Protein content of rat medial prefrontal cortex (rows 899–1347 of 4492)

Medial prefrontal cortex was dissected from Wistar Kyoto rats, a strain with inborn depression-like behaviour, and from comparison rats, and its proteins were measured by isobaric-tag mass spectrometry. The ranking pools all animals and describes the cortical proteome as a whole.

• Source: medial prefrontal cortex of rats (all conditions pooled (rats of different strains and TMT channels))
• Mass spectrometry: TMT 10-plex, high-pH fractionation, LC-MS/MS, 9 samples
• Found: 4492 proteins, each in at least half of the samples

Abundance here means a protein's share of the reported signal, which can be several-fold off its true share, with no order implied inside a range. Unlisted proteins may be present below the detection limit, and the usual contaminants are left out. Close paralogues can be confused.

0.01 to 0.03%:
symbol,accession,description
A0A096MJG7,A0A096MJG7,
Abracl,D3ZSL2,
Acaca,P11497,Acetyl-CoA carboxylase 1
Aco1,Q63270,Cytoplasmic aconitate hydratase
Acot7,Q64559,Cytosolic acyl coenzyme A thioester hydrolase
Acsl1,P18163,Long-chain-fatty-acid--CoA ligase 1
Acyp2,P35745,Acylphosphatase-2
Adam23,D3ZT36,ADAM metallopeptidase domain 23
Adcy9,M0R5U4,Adenylate cyclase type 9
Add3,Q62847,Gamma-adducin
Adgrb3,D4A831,Adhesion G protein-coupled receptor B3
Adgrl3,Q9Z173,Adhesion G protein-coupled receptor L3
Afdn,O35889,Afadin
Agfg1,Q4KLH5,Arf-GAP domain and FG repeat-containing protein 1
Agpat3,G3V648,1-acylglycerol-3-phosphate O-acyltransferase 3
Ajm1,D3ZTF0,Apical junction component 1 homolog
Ak5,M0R7U1,Adenylate kinase isoenzyme 5
Akr7a2,Q8CG45,Aflatoxin B1 aldehyde reductase member 2
Aldh1b1,Q66HF8,"Aldehyde dehydrogenase X, mitochondrial"
Aldh6a1,Q02253,"Methylmalonate-semialdehyde/malonate-semialdehyde dehydrogenase [acylating], mitochondrial"
Aldh7a1,Q64057,Alpha-aminoadipic semialdehyde dehydrogenase
Aldh9a1,Q9JLJ3,4-trimethylaminobutyraldehyde dehydrogenase
Alg2,G3V6U3,"Alpha-1,3/1,6-mannosyltransferase ALG2"
Anxa11,Q5XI77,Annexin
Anxa4,P55260,Annexin A4
Ap1m1,Q32Q06,AP-1 complex subunit mu-1
Ap3d1,B5DFK6,AP-3 complex subunit delta
Ap3m2,P53678,AP-3 complex subunit mu-2
Apoo,M0R7G4,MICOS complex subunit
Appl1,D3ZWA8,"Adaptor protein, phosphotyrosine interacting with PH domain and leucine zipper 1"
Araf,P14056,Serine/threonine-protein kinase A-Raf
Arhgap21,F1LXQ7,Rho GTPase-activating protein 21
Arhgap35,P81128,Rho GTPase-activating protein 35
Arhgef7,O55043,Rho guanine nucleotide exchange factor 7
Armt1,Q6AYT5,Damage-control phosphatase ARMT1
Asap1,Q1AAU6,"Arf-GAP with SH3 domain, ANK repeat and PH domain-containing protein 1"
Atad3a,Q3KRE0,ATPase family AAA domain-containing protein 3A
Atox1,Q9WUC4,Copper transport protein ATOX1
Atp5f1d,P35434,"ATP synthase F(1) complex subunit delta, mitochondrial"
Atp6v1f,P50408,V-type proton ATPase subunit F
Atp6v1g2,Q8R2H0,V-type proton ATPase subunit G
Atxn10,Q9ER24,Ataxin-10
Auh,F1LU71,"Methylglutaconyl-CoA hydratase, mitochondrial"
Bag6,Q6MG49,Large proline-rich protein BAG6
Bcap29,Q5XIU4,B-cell receptor-associated protein
Bcap31,Q6AY58,
Bcas1,A0A0G2K079,Brain enriched myelin associated protein 1
Bcat1,P54690,"Branched-chain-amino-acid aminotransferase, cytosolic"
Blmh,P70645,Bleomycin hydrolase
Blvra,Q6AZ33,Biliverdin reductase A
Blvrb,B5DF65,
Bola2,D4A9P7,BolA-like protein 2
Bpgm,Q6P6G4,Phosphoglycerate mutase
Bsg,P26453,Basigin
C2cd2l,Q5U2P5,RCG58016
Ca1,B0BNN3,Carbonic anhydrase 1
Cacna2d3,Q8CFG5,Voltage-dependent calcium channel subunit alpha-2/delta-3
Cacnb1,P54283,Voltage-dependent L-type calcium channel subunit beta-1
Cadm1,Q6AYP5,Cell adhesion molecule 1
Cadm4,Q1WIM1,Cell adhesion molecule 4
Calb2,P47728,Calretinin
Camk2g,P11730,Calcium/calmodulin-dependent protein kinase type II subunit gamma
Camkk1,P97756,Calcium/calmodulin-dependent protein kinase kinase 1
Caprin1,Q5M9G3,Caprin-1
Capza2,Q3T1K5,F-actin-capping protein subunit alpha-2
Cbs,P32232,Cystathionine beta-synthase
Cc2d1a,Q66HA5,Coiled-coil and C2 domain-containing protein 1A
Ccar2,F1LM55,Cell cycle and apoptosis regulator 2
Cck,P01355,Cholecystokinin
Cd9,P40241,CD9 antigen
Cdk5,Q03114,Cyclin-dependent kinase 5
Celf2,Q792H5,CUGBP Elav-like family member 2
Chchd3,D3ZUX5,Coiled-coil-helix-coiled-coil-helix domain containing 3
Chchd6,D4A7N1,MICOS complex subunit Mic25
Chmp4b,M0RCH6,Charged multivesicular body protein 4B
Chmp5,Q4QQV8,Charged multivesicular body protein 5
Cit,E9PSL7,Citron rho-interacting kinase
Ckap4,D3ZH41,Cytoskeleton-associated protein 4
Clasp1,F1LNQ9,Cytoplasmic linker associated protein 1
Clip1,Q9JK25,CAP-Gly domain-containing linker protein 1
Clu,P05371,Clusterin
Cmpk1,Q4KM73,UMP-CMP kinase
Cmpk2,D3ZC63,"UMP-CMP kinase 2, mitochondrial"
Cndp2,Q6Q0N1,Cytosolic non-specific dipeptidase
Cnksr2,Q9Z1T4,Connector enhancer of kinase suppressor of ras 2
Cnrip1,Q5M7A7,CB1 cannabinoid receptor-interacting protein 1
Copb2,O35142,Coatomer subunit beta'
Cops2,P61203,COP9 signalosome complex subunit 2
Cops3,Q68FW9,COP9 signalosome complex subunit 3
Cops5,F7EUU4,COP9 signalosome complex subunit 5
Cox5a,P11240,"Cytochrome c oxidase subunit 5A, mitochondrial"
Cox7a2l,D3ZYX8,"Cytochrome c oxidase subunit 7A2-like, mitochondrial"
Cplx1,P63041,Complexin-1
Cplx3,D4ABY0,Complexin 3
Cpne1,D4A1R8,Copine-1
Cpne5,D3ZGN2,Copine-5
Cse1l,D3ZPR0,Exportin-2
Csnk2a2,B4F7A9,Casein kinase II subunit alpha
Cul5,Q9JJ31,Cullin-5
Cyld,Q66H62,Ubiquitin carboxyl-terminal hydrolase CYLD
Cyp46a1,F7EN52,Cyp46a1 protein
Czib,Q498R7,CXXC motif containing zinc binding protein
Dab2ip,Q6P730,Disabled homolog 2-interacting protein
Dars1,P15178,"Aspartate--tRNA ligase, cytoplasmic"
Dbi,P11030,Acyl-CoA-binding protein
Dclk2,Q5MPA9,Serine/threonine-protein kinase DCLK2
Ddah2,Q6MG60,Putative hydrolase DDAH2
Ddx17,E9PT29,RNA helicase
Ddx19a,Q68FX3,RNA helicase
Ddx3y,A0A0G2K9N3,RNA helicase
Ddx6,D3ZD73,Probable ATP-dependent RNA helicase DDX6
Dgkb,P49621,Diacylglycerol kinase beta
Dip2b,A0A0G2JY22,Disco-interacting protein 2 homolog B
Diras2,D3ZHX3,
Dlgap3,P97838,Disks large-associated protein 3
Dlgap4,P97839,Disks large-associated protein 4
Dnaja4,Q4QR73,"DnaJ (Hsp40) homolog, subfamily A, member 4"
Dnajc5,P60905,DnaJ homolog subfamily C member 5
Dnm2,P39052,Dynamin-2
Dpp7,Q9EPB1,Dipeptidyl peptidase 2
Dync1i2,Q62871,Cytoplasmic dynein 1 intermediate chain 2
Echdc1,Q6AYG5,Ethylmalonyl-CoA decarboxylase
Eci1,P23965,"Enoyl-CoA delta isomerase 1, mitochondrial"
Eci2,Q5XIC0,Enoyl-CoA delta isomerase 2
Eef1b2,A6IPG1,Elongation factor 1-beta
Eftud2,F1LM66,116 kDa U5 small nuclear ribonucleoprotein component
Eif1ax,B5DF60,Eukaryotic translation initiation factor 4C
Eif2s3,P81795,"Eukaryotic translation initiation factor 2 subunit 3, X-linked"
Eif3b,Q4G061,Eukaryotic translation initiation factor 3 subunit B
Eif3h,Q6P9U8,Eukaryotic translation initiation factor 3 subunit H
Eif3i,B0BNA7,Eukaryotic translation initiation factor 3 subunit I
Eif4g2,F1LN59,
Elavl1,B5DF91,ELAV-like protein 1
Elmo2,G3V982,Engulfment and cell motility 2
Emc1,D4A994,ER membrane protein complex subunit 1
Enoph1,Q5PPH0,Enolase-phosphatase E1
Epm2aip1,F1M471,EPM2A interacting protein 1
Epn2,Q9Z1Z3,Epsin-2
Erlin2,B5DEH2,Erlin-2
Exoc2,O54921,Exocyst complex component 2
Exoc4,Q62824,Exocyst complex component 4
Exoc5,P97878,Exocyst complex component 5
Exoc7,O54922,Exocyst complex component 7
Fabp5,P55053,Fatty acid-binding protein 5
Fam120a,D4AB03,Family with sequence similarity 120 member A
Farsb,Q68FT7,Phenylalanine--tRNA ligase beta subunit
Fbxo41,A0A0G2K9A9,F-box protein 41
Fga,P06399,Fibrinogen alpha chain
Fgb,P14480,Fibrinogen beta chain
Fgg,P02680,Fibrinogen gamma chain
Fkbp1a,Q62658,Peptidyl-prolyl cis-trans isomerase FKBP1A
Fkbp3,G3V6L9,Peptidyl-prolyl cis-trans isomerase
Fkbp4,Q9QVC8,Peptidyl-prolyl cis-trans isomerase FKBP4
Flnb,D4A8D5,Filamin B
Fubp1,Q32PX7,Far upstream element-binding protein 1
Gabarapl2,P60522,Gamma-aminobutyric acid receptor-associated protein-like 2
Gak,P97874,Cyclin-G-associated kinase
Gas7,O55148,Growth arrest-specific protein 7
Gcn1,F1LRI5,Stalled ribosome sensor GCN1
Glg1,Q62638,Golgi apparatus protein 1
Gmps,Q4V7C6,GMP synthase [glutamine-hydrolyzing]
Gna11,Q9JID2,Guanine nucleotide-binding protein subunit alpha-11
Gna13,Q6Q7Y5,Guanine nucleotide-binding protein subunit alpha-13
Gnas,P63095,Guanine nucleotide-binding protein G(s) subunit alpha isoforms short
Gnaz,P19627,Guanine nucleotide-binding protein G(z) subunit alpha
Gpd1,O35077,"Glycerol-3-phosphate dehydrogenase [NAD(+)], cytoplasmic"
Gpr158,D4A6L0,Metabotropic glycine receptor
Gps1,P97834,COP9 signalosome complex subunit 1
Gria1,P19490,Glutamate receptor 1
Gucy1a2,Q9WVI4,Guanylate cyclase soluble subunit alpha-2
Gucy1b1,P20595,Guanylate cyclase soluble subunit beta-1
Hapln1,P03994,Hyaluronan and proteoglycan link protein 1
Hars1,Q4QQV4,"Histidine--tRNA ligase, cytoplasmic"
Hbb-b1,Q62669,Globin a1
Hdhd2,Q6AYR6,Haloacid dehalogenase-like hydrolase domain-containing protein 2
Hibch,Q5XIE6,"3-hydroxyisobutyryl-CoA hydrolase, mitochondrial"
Hmgb1,P63159,High mobility group protein B1
Hmox2,P23711,Heme oxygenase 2
Hnrnpa0,F1M3H8,Heterogeneous nuclear ribonucleoprotein A0
Hnrnpc,G3V9R8,Heterogeneous nuclear ribonucleoprotein C
Hnrnpr,Q566E4,Heterogeneous nuclear ribonucleoprotein Q
Hnrnpul2,D4ABT8,Heterogeneous nuclear ribonucleoprotein U-like 2
Hook3,Q7TQ77,
Hp1bp3,Q6P747,Heterochromatin protein 1-binding protein 3
Hras,P20171,GTPase HRas
Hsd17b4,P97852,Peroxisomal multifunctional enzyme type 2
Htt,P51111,Huntingtin
Huwe1,A0A0G2JVW5,"HECT, UBA and WWE domain containing E3 ubiquitin protein ligase 1"
Iah1,Q711G3,Isoamyl acetate-hydrolyzing esterase 1 homolog
Iars1,F1LS86,"Isoleucine--tRNA ligase, cytoplasmic"
Ilf3,Q9JIL3,Interleukin enhancer-binding factor 3
Impa1,P97697,Inositol monophosphatase 1
Ipo5,D4A781,Importin 5
Ipo7,D4AE96,Importin 7
Iqsec2,A0A0G2JZX5,IQ motif and Sec7 domain ArfGEF 2
Itpka,P17105,Inositol-trisphosphate 3-kinase A
Kalrn,P97924,Kalirin
Kif1a,F1M4A4,Kinesin-like protein KIF1A
Kif5b,Q2PQA9,Kinesin-1 heavy chain
Klc2,B2GV74,Kinesin light chain
Kras,P08644,GTPase KRas
Ktn1,D4A4Z9,Kinectin 1
Lamb2,P15800,Laminin subunit beta-2
Lancl1,Q9QX69,Glutathione S-transferase LANCL1
Lcmt1,Q6P4Z6,Leucine carboxyl methyltransferase 1
Lingo1,G3V881,
Lmnb2,D3ZLC1,Lamin B2
Lmo7,A0A0G2K8R3,LIM domain 7
LOC100361811,Q6PDW2,60S ribosomal protein L21
Lrrc47,F1LT49,Leucine rich repeat containing 47
Lrrc57,Q5FVI3,Leucine-rich repeat-containing protein 57
Lrrc8a,Q4V8I7,Volume-regulated anion channel subunit LRRC8A
Lsamp,Q62813,Limbic system-associated membrane protein
Ly6h,F1LNW6,Lymphocyte antigen 6H
Magi1,Q4L1J4,"Membrane-associated guanylate kinase, WW and PDZ domain-containing protein 1"
Map2k4,F1LP57,Dual specificity mitogen-activated protein kinase kinase 4
Map7d1,D4A644,MAP7 domain containing 1
Marcks,P30009,Myristoylated alanine-rich C-kinase substrate
Mat2a,P18298,S-adenosylmethionine synthase isoform type-2
Mccc1,Q5I0C3,"Methylcrotonoyl-CoA carboxylase subunit alpha, mitochondrial"
Me1,P13697,NADP-dependent malic enzyme
Mgll,Q8R431,Monoglyceride lipase
Mif,P30904,Macrophage migration inhibitory factor
Mink1,F1LP90,Misshapen-like kinase 1
Mog,Q63345,Myelin-oligodendrocyte glycoprotein
Mpp3,O88954,MAGUK p55 subfamily member 3
Mthfd1,P27653,"C-1-tetrahydrofolate synthase, cytoplasmic"
Mtmr9,Q5XIN4,
Mtor,P42346,Serine/threonine-protein kinase mTOR
Myh14,F1LNF0,Myosin heavy chain 14
Myl6,Q64119,Myosin light polypeptide 6
Myo1b,Q05096,Unconventional myosin-Ib
Myo1d,Q63357,Unconventional myosin-Id
Myo6,D4A5I9,Unconventional myosin-VI
Naa15,D3ZD89,"N(alpha)-acetyltransferase 15, NatA auxiliary subunit"
Nampt,Q80Z29,Nicotinamide phosphoribosyltransferase
Nans,B1WC26,N-acetylneuraminate-9-phosphate synthase
Naxe,B0BNM1,NAD(P)H-hydrate epimerase
Ndufa6,D4A3V2,NADH dehydrogenase [ubiquinone] 1 alpha subcomplex subunit 6
Ndufb11,D4A7L4,"NADH dehydrogenase [ubiquinone] 1 beta subcomplex subunit 11, mitochondrial"
Ndufb6,D3ZZ21,
Ndufc2,Q5PQZ9,NADH dehydrogenase [ubiquinone] 1 subunit C2
Ndufv3,G3V644,NADH:ubiquinone oxidoreductase subunit V3
Nebl,A0A0G2JWS2,Nebulette
Necab1,Q9ESB5,N-terminal EF-hand calcium-binding protein 1
Necap1,P69682,Adaptin ear-binding coat-associated protein 1
Nedd4,Q62940,E3 ubiquitin-protein ligase NEDD4
Nedd8,Q71UE8,Ubiquitin-like protein NEDD8
Nf1,P97526,Neurofibromin
Ngef,Q5BKC9,Ephexin-1
Nlgn2,Q62888,Neuroligin-2
Nlgn3,Q62889,Neuroligin-3
Nln,P42676,"Neurolysin, mitochondrial"
Nos1,P29476,Nitric oxide synthase 1
Nptx1,P47971,Neuronal pentraxin-1
Nptxr,O35764,Neuronal pentraxin receptor
Nrxn1,Q63372,Neurexin-1
Ntm,Q62718,Neurotrimin
Nucks1,Q9EPJ0,Nuclear ubiquitous casein and cyclin-dependent kinase substrate 1
Nudc,Q63525,Nuclear migration protein nudC
Nudt3,Q566C7,Diphosphoinositol polyphosphate phosphohydrolase 1
Nup93,Q66HC5,Nuclear pore complex protein Nup93
Oat,P04182,"Ornithine aminotransferase, mitochondrial"
Ola1,A0JPJ7,Obg-like ATPase 1
Olfm1,Q62609,Noelin
P01835,P01835,"Ig kappa chain C region, B allele"
Paip1,A0A0G2JVP5,Polyadenylate-binding protein-interacting protein 1
Palm2,A0A096MIZ1,
Pals2,B5DFE0,"Protein associated with LIN7 2, MAGUK p55 family member"
Pccb,P07633,"Propionyl-CoA carboxylase beta chain, mitochondrial"
Pck2,F1LQJ7,"Phosphoenolpyruvate carboxykinase [GTP], mitochondrial"
Pcp4,P63055,Calmodulin regulator protein PCP4
Pdap1,Q62785,28 kDa heat- and acid-stable phosphoprotein
Pdcd5,D4ADF5,Programmed cell death protein 5
Pde4d,P14270,"3',5'-cyclic-AMP phosphodiesterase 4D"
Pdia4,P38659,Protein disulfide-isomerase A4
Pdk2,Q64536,"[Pyruvate dehydrogenase (acetyl-transferring)] kinase isozyme 2, mitochondrial"
Pdk3,B5DFI9,
Pea15,Q5U318,Astrocytic phosphoprotein PEA-15
Pfas,D4AB17,Phosphoribosylformylglycinamidine synthase
Pfkl,P30835,"ATP-dependent 6-phosphofructokinase, liver type"
Pfn1,P62963,Profilin-1
Pfn2,Q9EPC6,Profilin-2
Pgam5,Q562B5,"Serine/threonine-protein phosphatase PGAM5, mitochondrial"
Phgdh,O08651,D-3-phosphoglycerate dehydrogenase
Phpt1,D3ZP47,
Pithd1,D4ABS5,
Plekha5,E9PTG5,Pleckstrin homology domain containing A5
Plpp3,P97544,Phospholipid phosphatase 3
Plppr4,Q7TMB7,Phospholipid phosphatase-related protein type 4
Pnpo,O88794,Pyridoxine-5'-phosphate oxidase
Por,P00388,NADPH--cytochrome P450 reductase
Ppib,P24368,Peptidyl-prolyl cis-trans isomerase B
Ppp1r21,F1LYZ8,Protein phosphatase 1 regulatory subunit 21
Ppp1r9a,O35867,Neurabin-1
Ppp3r1,P63100,Calcineurin subunit B type 1
Prmt1,Q63009,Protein arginine N-methyltransferase 1
Prpsap2,O08618,Phosphoribosyl pyrophosphate synthase-associated protein 2
Prxl2a,Q6AXX6,Peroxiredoxin-like 2A
Prxl2b,D3ZVR7,Prostamide/prostaglandin F synthase
Psip1,Q812D1,PC4 and SFRS1-interacting protein
Psma3,P18422,Proteasome subunit alpha type-3
Psma4,P21670,Proteasome subunit alpha type-4
Psma6,P60901,Proteasome subunit alpha type-6
Psma7,P48004,Proteasome subunit alpha type-7
Psmb2,P40307,Proteasome subunit beta type-2
Psmb6,P28073,Proteasome subunit beta type-6
Psmc1,P62193,26S proteasome regulatory subunit 4
Psmc3,Q63569,26S proteasome regulatory subunit 6A
Psmd1,O88761,26S proteasome non-ATPase regulatory subunit 1
Psmd12,Q5XIC6,26S proteasome non-ATPase regulatory subunit 12
Psmd4,O88321,
Psmd6,Q6PCT9,26S proteasome non-ATPase regulatory subunit 6
Pspc1,Q4KLH4,Paraspeckle component 1
Ptbp2,Q66H20,Polypyrimidine tract-binding protein 2
Ptn,P63090,Pleiotrophin
Ptpa,B2RYQ2,Serine/threonine-protein phosphatase 2A activator
Ptprs,Q64605,Receptor-type tyrosine-protein phosphatase S
Qdpr,P11348,Dihydropteridine reductase
Rab11fip5,A0A0G2K4A0,Rab11 family-interacting protein 5
Rab18,Q5EB77,Ras-related protein Rab-18
Rab1b,P10536,Ras-related protein Rab-1B
Rab4b,P51146,Ras-related protein Rab-4B
Rab5b,A1L1J8,small monomeric GTPase
Rabep1,O35550,Rab GTPase-binding effector protein 1
Rabgap1,D3ZX42,RAB GTPase activating protein 1
Rabggta,Q08602,Geranylgeranyl transferase type-2 subunit alpha
Rabl6,D3ZKQ4,"RAB, member RAS oncogene family-like 6"
Rala,P63322,Ras-related protein Ral-A
Rangap1,F1MAA5,RAN GTPase activating protein 1
Rap1gap,F1LV89,Rap1 GTPase-activating protein
Rap1gap2,A0A0G2K0S7,RAP1 GTPase activating protein 2
Rap2b,P61227,Ras-related protein Rap-2b
Rbm14,M0R9Q1,RNA-binding protein 14
Rcn2,Q62703,Reticulocalbin-2
Rhog,Q32PX6,Rho-related GTP-binding protein RhoG
Rida,P52759,2-iminobutanoate/2-iminopropanoate deaminase
Rnf14,Q3ZAU6,
Rnh1,P29315,Ribonuclease inhibitor
Rpl11,P62914,Large ribosomal subunit protein uL5
Rpl13,P41123,Large ribosomal subunit protein eL13
Rpl15,P61314,Large ribosomal subunit protein eL15
Rpl17,P24049,Large ribosomal subunit protein uL22
Rpl18,P12001,Large ribosomal subunit protein eL18
Rpl23a,P62752,Large ribosomal subunit protein uL23
Rpl26,P12749,Large ribosomal subunit protein uL24
Rpl34,P11250,Large ribosomal subunit protein eL34
Rpl8,P62919,Large ribosomal subunit protein uL2
Rplp0,P19945,Large ribosomal subunit protein uL10
Rplp2,P02401,Large ribosomal subunit protein P2
Rpn1,P07153,Dolichyl-diphosphooligosaccharide--protein glycosyltransferase subunit 1
Rpn2,P25235,Dolichyl-diphosphooligosaccharide--protein glycosyltransferase subunit 2
Rps16,P62250,Small ribosomal subunit protein uS9
Rps24,P62850,Small ribosomal subunit protein eS24
Rps25,P62853,Small ribosomal subunit protein eS25
Rps9,P29314,Small ribosomal subunit protein uS4
Rptor,D3ZDU2,"Regulatory associated protein of MTOR, complex 1"
Rrbp1,F1M853,Ribosome-binding protein 1
Rtraf,F7EMB2,"RNA transcription, translation and transport factor protein"
Ruvbl2,G3V8T5,RuvB-like helicase
Sacm1l,Q9ES21,Phosphatidylinositol-3-phosphatase SAC1
Safb,O88453,Scaffold attachment factor B1
Sarnp,Q498U4,SAP domain-containing ribonucleoprotein
Scamp5,Q9JKE3,Secretory carrier-associated membrane protein 5
Scg2,P10362,Secretogranin-2
Scn2b,P54900,Sodium channel regulatory subunit beta-2
Scp2,P11915,Sterol carrier protein 2
Sdr39u1,D3ZYY0,"Short chain dehydrogenase/reductase family 39U, member 1"
Sec22b,Q4KM74,Vesicle-trafficking protein SEC22b
Sec23a,A0A0G2JZM2,Protein transport protein SEC23
Sec24c,A0A0G2JZF0,"SEC24 homolog C, COPII coat complex component"
Septin6,B5DFG5,Septin
Serbp1,Q6AXS5,SERPINE1 mRNA-binding protein 1
Serpina1,P17475,Alpha-1-antiproteinase
Serpina3l,P05544,Serine protease inhibitor A3L
Sgta,O70593,Small glutamine-rich tetratricopeptide repeat-containing protein alpha
Sh3glb1,Q6AYE2,Endophilin-B1
Shisa7,D3ZPJ0,Shisa family member 7
Shroom2,Q7TP36,Protein Shroom2
Sik3,M0RD40,Serine/threonine-protein kinase SIK3
Sipa1l1,O35412,Signal-induced proliferation-associated 1-like protein 1
Slc25a18,Q505J6,Mitochondrial glutamate carrier 2
Slc2a1,P11167,"Solute carrier family 2, facilitated glucose transporter member 1"
Slc32a1,O35458,Vesicular inhibitory amino acid transporter
Slc3a2,Q794F9,Amino acid transporter heavy chain SLC3A2
Slc4a4,Q9JI66,Electrogenic sodium bicarbonate cotransporter 1
Slc6a17,P31662,Sodium-dependent neutral amino acid transporter SLC6A17
Snrnp70,B2RZ74,
Snrpa,Q5U214,U1 small nuclear ribonucleoprotein A
Snx12,D4A719,Sorting nexin 12
Spag9,E9PSJ4,C-Jun-amino-terminal kinase-interacting protein 4
Specc1,A0A0G2K5D7,Sperm antigen with calponin homology and coiled-coil domains 1
Srgap3,F1M5M9,SLIT-ROBO Rho GTPase-activating protein 3
Sri,B0BNJ1,LOC683667 protein
Srsf3,Q0ZFS8,Serine/arginine-rich splicing factor 3
Stk24,B0LT89,Serine/threonine-protein kinase 24
Stub1,A6HD62,E3 ubiquitin-protein ligase CHIP
Stx12,G3V7P1,Syntaxin-12
Stxbp6,D3ZCI5,Syntaxin-binding protein 6
Sugt1,B0BN85,Protein SGT1 homolog
Sult4a1,P63047,Sulfotransferase 4A1
Syt2,P29101,Synaptotagmin-2
Tagln,P31232,Transgelin
Taok1,O88664,Serine/threonine-protein kinase TAO1
Tars2,Q68FW7,"Threonine--tRNA ligase, mitochondrial"
Tbc1d10b,D3ZSY8,"TBC1 domain family, member 10b"
Tbcd,F1M1D5,Tubulin-specific chaperone D
Tceal5,M0RDJ7,Transcription elongation factor A like 5
Tecr,Q64232,Very-long-chain enoyl-CoA reductase
Tenm4,F1LZ38,Teneurin transmembrane protein 4
Tfam,Q91ZW1,"Transcription factor A, mitochondrial"
Tfg,Q4R1A4,TRK-fused gene protein
Timm10,P62074,Mitochondrial import inner membrane translocase subunit Tim10
Timm44,O35094,Mitochondrial import inner membrane translocase subunit TIM44
Timm8a,Q9WVA1,Mitochondrial import inner membrane translocase subunit Tim8 A
Tmem30a,Q6AY41,Cell cycle control protein 50A
Tmem35a,Q6JAM9,Novel acetylcholine receptor chaperone
Tmod1,P70567,Tropomodulin-1
Tmx1,Q52KJ9,Thioredoxin-related transmembrane protein 1
Tmx4,G3V912,Thioredoxin-related transmembrane protein 4
Tnks1bp1,D3ZF26,Tankyrase 1 binding protein 1
Tnpo3,D4AAM0,Transportin 3
Tollip,A2RUW1,Toll-interacting protein
Tpm4,P09495,Tropomyosin alpha-4 chain
Tpr,F1MA98,Nucleoprotein TPR
Trappc3,Q5U1Z2,Trafficking protein particle complex subunit 3
Trim28,O08629,Transcription intermediary factor 1-beta
Trim9,Q91ZY8,E3 ubiquitin-protein ligase TRIM9
Tsc22d1,P62501,TSC22 domain family protein 1
Tsfm,Q9QYU2,"Elongation factor Ts, mitochondrial"
Tsg101,Q6IRE4,Tumor susceptibility gene 101 protein
Twf1,Q5RJR2,Twinfilin-1
Txnl1,Q920J4,Thioredoxin-like protein 1
Uba2,F1LS72,SUMO-activating enzyme subunit 2
Uba5,Q5M7A4,Ubiquitin-like modifier-activating enzyme 5
Uba6,D4A8H3,Ubiquitin-like modifier-activating enzyme 6
Upf1,A0A0U1RS25,Regulator of nonsense transcripts 1
Usp15,Q9R085,Ubiquitin carboxyl-terminal hydrolase 15
Usp7,Q4VSI4,Ubiquitin carboxyl-terminal hydrolase 7
Vamp1,Q63666,Vesicle-associated membrane protein 1
Vapb,Q9Z269,Vesicle-associated membrane protein-associated protein B
Vars1,Q04462,Valine--tRNA ligase
Vps13a,D4A899,Vacuolar protein sorting 13 homolog A
Vps4a,Q793F9,Vacuolar protein sorting-associated protein 4A
Wasf3,M0R7F3,Wiskott-Aldrich syndrome protein family member
Wasl,O08816,Actin nucleation-promoting factor WASL
Wbp2,Q8R478,WW domain-binding protein 2
Wfs1,E9PT53,Wolframin ER transmembrane glycoprotein
Xpo1,Q80U96,Exportin-1